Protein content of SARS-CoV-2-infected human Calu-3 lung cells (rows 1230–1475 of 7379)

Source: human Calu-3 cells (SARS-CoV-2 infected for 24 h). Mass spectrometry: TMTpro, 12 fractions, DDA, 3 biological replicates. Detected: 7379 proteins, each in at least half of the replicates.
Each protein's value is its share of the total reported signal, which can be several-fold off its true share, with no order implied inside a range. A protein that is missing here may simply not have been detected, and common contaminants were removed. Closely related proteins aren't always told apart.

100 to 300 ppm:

| Symbol | Name |
| --- | --- |
| AARS2 | Alanine--tRNA ligase, mitochondrial |
| ACAA1 | 3-ketoacyl-CoA thiolase, peroxisomal |
| ACOT7 | Cytosolic acyl coenzyme A thioester hydrolase |
| ADD1 | Alpha-adducin |
| ADNP | Activity-dependent neuroprotector homeobox protein |
| ADSS2 | Adenylosuccinate synthetase isozyme 2 |
| AGRN | Agrin |
| AHCTF1 | Protein ELYS |
| ALYREF | THO complex subunit 4 |
| ANKLE2 | Ankyrin repeat and LEM domain-containing protein 2 |
| ANLN | Anillin |
| ANP32E | Acidic leucine-rich nuclear phosphoprotein 32 family member E |
| AP1M2 | AP-1 complex subunit mu-2 |
| APEH | Acylamino-acid-releasing enzyme |
| ARF4 | ADP-ribosylation factor 4 |
| ARPC5 | Actin-related protein 2/3 complex subunit 5 |
| ATAD3A | ATPase family AAA domain-containing protein 3A |
| ATAD3B | ATPase family AAA domain-containing protein 3B |
| ATP13A1 | Endoplasmic reticulum transmembrane helix translocase |
| ATP2B1 | Plasma membrane calcium-transporting ATPase 1 |
| ATP5F1D | ATP synthase F(1) complex subunit delta, mitochondrial |
| ATP6V1C1 | V-type proton ATPase subunit C 1 |
| BAIAP2L1 | BAR/IMD domain-containing adapter protein 2-like 1 |
| BPNT1 | 3'(2'),5'-bisphosphate nucleotidase 1 |
| BTF3 | Transcription factor BTF3 |
| BYSL | Bystin |
| CAPZA2 | F-actin-capping protein subunit alpha-2 |
| CCN2 | CCN family member 2 |
| CD47 | Leukocyte surface antigen CD47 |
| CD9 | CD9 antigen |
| CELF1 | CUGBP Elav-like family member 1 |
| CERS2 | Ceramide synthase 2 |
| CLIP1 | CAP-Gly domain-containing linker protein 1 |
| CLPB | Mitochondrial disaggregase |
| CLPTM1 | Putative lipid scramblase CLPTM1 |
| CLPX | ATP-dependent clpX-like chaperone, mitochondrial |
| CLTA | Clathrin light chain A |
| CMAS | N-acylneuraminate cytidylyltransferase |
| CNN3 | Calponin-3 |
| COPS6 | COP9 signalosome complex subunit 6 |
| COX5B | Cytochrome c oxidase subunit 5B, mitochondrial |
| CPSF1 | Cleavage and polyadenylation specificity factor subunit 1 |
| CPT1A | Carnitine O-palmitoyltransferase 1, liver isoform |
| CPT2 | Carnitine O-palmitoyltransferase 2, mitochondrial |
| CTPS1 | CTP synthase 1 |
| CTSE | Cathepsin E |
| CTSH | Pro-cathepsin H |
| CUL2 | Cullin-2 |
| CUL4B | Cullin-4B |
| CYB5R1 | NADH-cytochrome b5 reductase 1 |
| CYRIB | CYFIP-related Rac1 interactor B |
| DAZAP1 | DAZ-associated protein 1 |
| DCTN1 | Dynactin subunit 1 |
| DCTN2 | Dynactin subunit 2 |
| DDAH1 | N(G),N(G)-dimethylarginine dimethylaminohydrolase 1 |
| DDX10 | Probable ATP-dependent RNA helicase DDX10 |
| DDX23 | Probable ATP-dependent RNA helicase DDX23 |
| DDX39B | Spliceosome RNA helicase DDX39B |
| DDX50 | ATP-dependent RNA helicase DDX50 |
| DENR | Density-regulated protein |
| DLG1 | Disks large homolog 1 |
| DPYSL3 | Dihydropyrimidinase-related protein 3 |
| DRG1 | Developmentally-regulated GTP-binding protein 1 |
| DST | Dystonin |
| DSTN | Destrin |
| DUT | Deoxyuridine 5'-triphosphate nucleotidohydrolase, mitochondrial |
| DYNLL1 | Dynein light chain 1, cytoplasmic |
| ECPAS | Proteasome adapter and scaffold protein ECM29 |
| EDF1 | Endothelial differentiation-related factor 1 |
| EIF2AK2 | Interferon-induced, double-stranded RNA-activated protein kinase |
| EIF3F | Eukaryotic translation initiation factor 3 subunit F |
| EIF4E | Eukaryotic translation initiation factor 4E |
| EMC7 | Endoplasmic reticulum membrane protein complex subunit 7 |
| ERAP1 | Endoplasmic reticulum aminopeptidase 1 |
| ERAP2 | Endoplasmic reticulum aminopeptidase 2 |
| ESD | S-formylglutathione hydrolase |
| EXOSC10 | Exosome complex component 10 |
| FAM162A | Protein FAM162A |
| FECH | Ferrochelatase, mitochondrial |
| FKBP2 | Peptidyl-prolyl cis-trans isomerase FKBP2 |
| FKBP5 | Peptidyl-prolyl cis-trans isomerase FKBP5 |
| FNDC3B | Fibronectin type III domain-containing protein 3B |
| FSCN1 | Fascin |
| GAA | Lysosomal alpha-glucosidase |
| GCSH | Glycine cleavage system H protein, mitochondrial |
| GNL2 | Nucleolar GTP-binding protein 2 |
| GPT2 | Alanine aminotransferase 2 |
| GRSF1 | G-rich sequence factor 1 |
| GTF3C1 | General transcription factor 3C polypeptide 1 |
| HDAC1 | Histone deacetylase 1 |
| HDAC2 | Histone deacetylase 2 |
| HMGB3 | High mobility group protein B3 |
| HSPG2 | Basement membrane-specific heparan sulfate proteoglycan core protein |
| HTATSF1 | 17S U2 SnRNP complex component HTATSF1 |
| ICAM1 | Intercellular adhesion molecule 1 |
| IDI1 | Isopentenyl-diphosphate Delta-isomerase 1 |
| IK | Protein Red |
| IL18 | Interleukin-18 |
| IPO4 | Importin-4 |
| IQGAP2 | Ras GTPase-activating-like protein IQGAP2 |
| ISOC1 | Isochorismatase domain-containing protein 1 |
| KIF13B | Kinesin-like protein KIF13B |
| KIF23 | Kinesin-like protein KIF23 |
| KPNA4 | Importin subunit alpha-3 |
| LACTB2 | Endoribonuclease LACTB2 |
| LRBA | Lipopolysaccharide-responsive and beige-like anchor protein |
| LRRFIP1 | Leucine-rich repeat flightless-interacting protein 1 |
| LSG1 | Large subunit GTPase 1 homolog |
| LSM6 | U6 snRNA-associated Sm-like protein LSm6 |
| MAGED2 | Melanoma-associated antigen D2 |
| MAGT1 | Dolichyl-diphosphooligosaccharide--protein glycosyltransferase subunit MAGT1 |
| MARCKS | Myristoylated alanine-rich C-kinase substrate |
| MAT2B | Methionine adenosyltransferase 2 subunit beta |
| MDC1 | Mediator of DNA damage checkpoint protein 1 |
| ME1 | NADP-dependent malic enzyme |
| MGST1 | Microsomal glutathione S-transferase 1 |
| MIA3 | Transport and Golgi organization protein 1 homolog |
| MIPEP | Mitochondrial intermediate peptidase |
| MPST | 3-mercaptopyruvate sulfurtransferase |
| MRPL12 | Large ribosomal subunit protein bL12m |
| MRPL15 | Large ribosomal subunit protein uL15m |
| MRPL16 | Large ribosomal subunit protein uL16m |
| MRPL28 | Large ribosomal subunit protein bL28m |
| MRPL3 | Large ribosomal subunit protein uL3m |
| MRPL37 | Large ribosomal subunit protein mL37 |
| MT-CO2 | Cytochrome c oxidase subunit 2 |
| MTCH1 | Mitochondrial carrier homolog 1 |
| MTHFD1L | Monofunctional C1-tetrahydrofolate synthase, mitochondrial |
| MYO1E | Unconventional myosin-Ie |
| MYO5B | Unconventional myosin-Vb |
| NANS | N-acetylneuraminate-9-phosphate synthase |
| NAXE | NAD(P)H-hydrate epimerase |
| NDUFA6 | NADH dehydrogenase [ubiquinone] 1 alpha subcomplex subunit 6 |
| NES | Nestin |
| NMD3 | 60S ribosomal export protein NMD3 |
| NMT1 | Glycylpeptide N-tetradecanoyltransferase 1 |
| NUFIP2 | FMR1-interacting protein NUFIP2 |
| NUP50 | Nuclear pore complex protein Nup50 |
| OAS3 | 2'-5'-oligoadenylate synthase 3 |
| OTUB1 | Ubiquitin thioesterase OTUB1 |
| PABPN1 | Polyadenylate-binding protein 2 |
| PAFAH1B3 | Platelet-activating factor acetylhydrolase IB subunit alpha1 |
| PCBD1 | Pterin-4-alpha-carbinolamine dehydratase |
| PDCD6 | Programmed cell death protein 6 |
| PEPD | Xaa-Pro dipeptidase |
| PFKM | ATP-dependent 6-phosphofructokinase, muscle type |
| PGM2 | Phosphopentomutase |
| PGP | Glycerol-3-phosphate phosphatase |
| PHF5A | PHD finger-like domain-containing protein 5A |
| PIR | Pirin |
| PITPNB | Phosphatidylinositol transfer protein beta isoform |
| PLOD3 | Multifunctional procollagen lysine hydroxylase and glycosyltransferase LH3 |
| PLPBP | Pyridoxal phosphate homeostasis protein |
| PMPCA | Mitochondrial-processing peptidase subunit alpha |
| PMPCB | Mitochondrial-processing peptidase subunit beta |
| PNP | Purine nucleoside phosphorylase |
| POF1B | Protein POF1B |
| POLDIP3 | Polymerase delta-interacting protein 3 |
| PPAN | Suppressor of SWI4 1 homolog |
| PPIL1 | Peptidyl-prolyl cis-trans isomerase-like 1 |
| PRKAR1A | cAMP-dependent protein kinase type I-alpha regulatory subunit |
| PRKAR2A | cAMP-dependent protein kinase type II-alpha regulatory subunit |
| PRPF31 | U4/U6 small nuclear ribonucleoprotein Prp31 |
| PRPS2 | Ribose-phosphate pyrophosphokinase 2 |
| PRRC2A | Protein PRRC2A |
| PSMD5 | 26S proteasome non-ATPase regulatory subunit 5 |
| PTGES2 | Prostaglandin E synthase 2 |
| PTPN11 | Tyrosine-protein phosphatase non-receptor type 11 |
| RAB13 | Ras-related protein Rab-13 |
| RAB2A | Ras-related protein Rab-2A |
| RAB6A | Ras-related protein Rab-6A |
| RAC1 | Ras-related C3 botulinum toxin substrate 1 |
| RAI14 | Ankycorbin |
| RALB | Ras-related protein Ral-B |
| RBBP4 | Histone-binding protein RBBP4 |
| RBBP7 | Histone-binding protein RBBP7 |
| RBM12 | RNA-binding protein 12 |
| RBM17 | Splicing factor 45 |
| RFC3 | Replication factor C subunit 3 |
| RFC4 | Replication factor C subunit 4 |
| RHOA | Transforming protein RhoA |
| RNMT | mRNA cap guanine-N(7) methyltransferase |
| RPL38 | Large ribosomal subunit protein eL38 |
| RPS21 | Small ribosomal subunit protein eS21 |
| RPS26 | Small ribosomal subunit protein eS26 |
| RRM1 | Ribonucleoside-diphosphate reductase large subunit |
| RRP1 | Ribosomal RNA processing protein 1 homolog A |
| RRP1B | Ribosomal RNA processing protein 1 homolog B |
| SAR1A | Small COPII coat GTPase SAR1A |
| SARG | Specifically androgen-regulated gene protein |
| SART1 | U4/U6.U5 tri-snRNP-associated protein 1 |
| SCFD1 | Sec1 family domain-containing protein 1 |
| SCIN | Scinderin |
| SCRN1 | Secernin-1 |
| SEC62 | Translocation protein SEC62 |
| SH3BGRL | Adapter SH3BGRL |
| SH3BGRL3 | SH3 domain-binding glutamic acid-rich-like protein 3 |
| SIN3A | Paired amphipathic helix protein Sin3a |
| SLC25A22 | Mitochondrial glutamate carrier 1 |
| SMARCA4 | SWI/SNF-related matrix-associated actin-dependent regulator of chromatin subfamily A member 4 |
| SMARCC1 | SWI/SNF complex subunit SMARCC1 |
| SMARCE1 | SWI/SNF-related matrix-associated actin-dependent regulator of chromatin subfamily E member 1 |
| SNRPA | U1 small nuclear ribonucleoprotein A |
| SNRPA1 | U2 small nuclear ribonucleoprotein A' |
| SNX6 | Sorting nexin-6 |
| SON | Protein SON |
| SORD | Sorbitol dehydrogenase |
| SQLE | Squalene monooxygenase |
| SQSTM1 | Sequestosome-1 |
| SRP54 | Signal recognition particle subunit SRP54 |
| SSR4 | Translocon-associated protein subunit delta |
| STAT3 | Signal transducer and activator of transcription 3 |
| STXBP2 | Syntaxin-binding protein 2 |
| SUMF2 | Inactive C-alpha-formylglycine-generating enzyme 2 |
| SUMO1 | Small ubiquitin-related modifier 1 |
| SYMPK | Symplekin |
| TBC1D4 | TBC1 domain family member 4 |
| TBL1XR1 | F-box-like/WD repeat-containing protein TBL1XR1 |
| TBL3 | Transducin beta-like protein 3 |
| TES | Testin |
| TFG | Protein TFG |
| THOP1 | Thimet oligopeptidase |
| TIMM50 | Mitochondrial import inner membrane translocase subunit TIM50 |
| TM9SF3 | Transmembrane 9 superfamily member 3 |
| TMED5 | Transmembrane emp24 domain-containing protein 5 |
| TMEM33 | Transmembrane protein 33 |
| TMT1B | Thiol S-methyltransferase TMT1B |
| TMX3 | Protein disulfide-isomerase TMX3 |
| TP53BP1 | TP53-binding protein 1 |
| TPP2 | Tripeptidyl-peptidase 2 |
| TRA2A | Transformer-2 protein homolog alpha |
| TSG101 | Tumor susceptibility gene 101 protein |
| TSPAN8 | Tetraspanin-8 |
| TSR1 | Pre-rRNA-processing protein TSR1 homolog |
| TST | Thiosulfate sulfurtransferase |
| TUBB4B | Tubulin beta-4B chain |
| TXNRD1 | Thioredoxin reductase 1, cytoplasmic |
| U2AF1 | Splicing factor U2AF 35 kDa subunit |
| UBA6 | Ubiquitin-like modifier-activating enzyme 6 |
| UTP4 | U3 small nucleolar RNA-associated protein 4 homolog |
| VBP1 | Prefoldin subunit 3 |
| WDR75 | WD repeat-containing protein 75 |
| XPNPEP1 | Xaa-Pro aminopeptidase 1 |
| XRCC1 | DNA repair protein XRCC1 |
| XRN2 | 5'-3' exoribonuclease 2 |
| ZC3H18 | Zinc finger CCCH domain-containing protein 18 |